Title: Long-chain fatty acid transport protein (fadL), Escherichia coli

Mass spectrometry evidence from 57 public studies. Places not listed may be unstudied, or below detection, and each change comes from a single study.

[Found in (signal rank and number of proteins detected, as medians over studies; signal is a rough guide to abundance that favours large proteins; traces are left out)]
  adhered cells [no. 180 of 1000 (1 study)]
  biofilm [no. 300 of 2100 (2 studies, 160 to 440)]
  cultured cells (Escherichia coli with Escherichia virus T7) [no. 440 of 2700 (1 study)]
  cultured cells (Escherichia coli with Escherichia phage hildybeyeler) [no. 540 of 2400 (1 study)]
  cultured cells [no. 660 of 1900 (43 studies, middle half 410 to 1000)]

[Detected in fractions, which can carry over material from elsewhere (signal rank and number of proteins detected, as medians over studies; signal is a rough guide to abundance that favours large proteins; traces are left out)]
  cultured cells, membrane vesicles, gradient fraction 8 [no. 33 of 2000 (1 study)]
  cultured cells, membrane vesicles [no. 30 of 1500 (1 study)]
  cultured cells, membrane vesicles, gradient fraction 10 [no. 27 of 1100 (1 study)]
  cultured cells, membrane vesicles, gradient fraction 11 [no. 53 of 1900 (1 study)]
  cultured cells, membrane vesicles, gradient fraction 7 [no. 63 of 2000 (1 study)]
  cultured cells, membrane vesicles, gradient fraction 6 [no. 110 of 2000 (1 study)]
  cultured cells, outer membrane vesicles [no. 44 of 210 (1 study)]
  cultured cells, membranes [no. 150 of 1600 (2 studies, 120 to 170)]
  cultured cells, membrane vesicles, gradient fraction 5 [no. 200 of 2000 (1 study)]
  cultured cells, extracellular vesicles [no. 120 of 660 (2 studies, 83 to 160)]
  cultured cells, insoluble fraction [no. 280 of 1900 (1 study)]
  colony biofilm, outer membrane and extracellular matrix [no. 160 of 610 (1 study)]
  cultured cells, Tris/Triton X-100-soluble fraction [no. 220 of 820 (1 study)]
  cultured cells, membrane vesicles, gradient fraction 4 [no. 340 of 2000 (1 study)]

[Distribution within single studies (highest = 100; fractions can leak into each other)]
  fractions of cultured cells: membrane vesicles 100, membrane vesicles, gradient fraction 10 96, membrane vesicles, gradient fraction 8 95, membrane vesicles, gradient fraction 11 67, down to membrane vesicles, gradient fraction 2 9
  fractions of cultured cells: Tris/Triton X-100-soluble fraction 100, Tris/SDS-soluble fraction 32

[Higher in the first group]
  periplasmic hGH production (DsbA signal peptide) vs empty vector, in Escherichia coli W3110 Δrha cells carrying a rhamnose-inducible expression vector, grown in LB: 1.8x (n=3)
  periplasmic hGH production (Hbp signal peptide) vs empty vector, in Escherichia coli W3110 Δrha cells carrying a rhamnose-inducible expression vector, grown in LB: 1.6x (n=3)
  periplasmic hGH production (OmpA signal peptide) vs empty vector, in Escherichia coli W3110 Δrha cells carrying a rhamnose-inducible expression vector, grown in LB: 1.7x (n=3)
  90 min outgrowth vs stationary phase (0 min), in Escherichia coli K-12 cells growing in LB: 7x (n=2)
  hfq deletion vs wild type, in Escherichia coli K-12 MG1655 cells grown in Gutnick minimal medium and nitrogen-starved for 24 h: 1.5x (n=3)
  corramycin (0.125x MIC) vs DMSO, in Escherichia coli ATCC 25922 cells grown in LB to early stationary phase: 1.9x (n=4)
  K4M* strain vs K4e parental strain, in engineered formatotrophic Escherichia coli K4 strains: 4.5x (n=3)
  evolved K4Me1 vs K4e parental strain, in engineered formatotrophic Escherichia coli K4 strains: 5.6x (n=3)
  evolved K4Me2 vs K4e parental strain, in engineered formatotrophic Escherichia coli K4 strains: 7.4x (n=3)
  glucose plus casamino acids vs glucose only, wild type, in Escherichia coli BW25113 cells grown in M9 minimal medium: 1.6x (n=3)
  glucose plus casamino acids vs glucose only, argR deletion, in Escherichia coli BW25113 cells grown in M9 minimal medium: 1.6x (n=3)
  glucose plus casamino acids vs glucose only, strain LY177, in Escherichia coli cells grown in M9 minimal medium: 1.7x (n=3)

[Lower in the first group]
  pta mutant vs wild type, in Escherichia coli cells: 2.3x (n=3)
  CP4-57 prophage deletion vs wild type, both with pMW118 vector, in Escherichia coli BW25113 cultures carrying the pMW118 vector: 1.7x (n=3)
  editing-deficient IleRS vs wild-type IleRS, both with clpB deletion and norvaline added, in Escherichia coli K-12 cells: 1.5x (n=4)
  norvaline added vs no addition, editing-deficient IleRS with clpB deletion, in Escherichia coli K-12 cells: 1.6x (n=4)
  fur ryhB double deletion vs wild type, anaerobic growth, in uropathogenic Escherichia coli CFT073 cells grown in MOPS glucose minimal medium: 7x (n=3)
  fur ryhB double deletion vs wild type, aerobic growth, in uropathogenic Escherichia coli CFT073 cells grown in MOPS glucose minimal medium: 2.3x (n=3)
  exponential phase vs lag phase, in Escherichia coli K-12 DH5α cells grown in M9LB medium: 1.4x (n=3)
  exponential phase vs lag phase, in OOPS interphase (protein-RNA adducts) from UV-cross-linked Escherichia coli K-12 DH5α cells grown in M9LB medium: 1.3x (n=3)
  nitroxoline-resistant mutant M1 vs wild type, in Escherichia coli ATCC 25922 grown to early stationary phase in Mueller-Hinton broth: 3.6x (n=4)
  nitroxoline-resistant mutant M10 vs wild type, in Escherichia coli ATCC 25922 grown to early stationary phase in Mueller-Hinton broth: 4.1x (n=4)

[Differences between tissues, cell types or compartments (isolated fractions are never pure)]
  Tris/Triton X-100-soluble fraction vs Tris-soluble fraction, in Escherichia coli K-12 MG1655 cells grown in LB to early stationary phase: quantified only in Triton-soluble (n=3)
  Tris/SDS-soluble fraction vs Tris-soluble fraction, in Escherichia coli K-12 MG1655 cells grown in LB to early stationary phase: quantified only in SDS-soluble (n=3)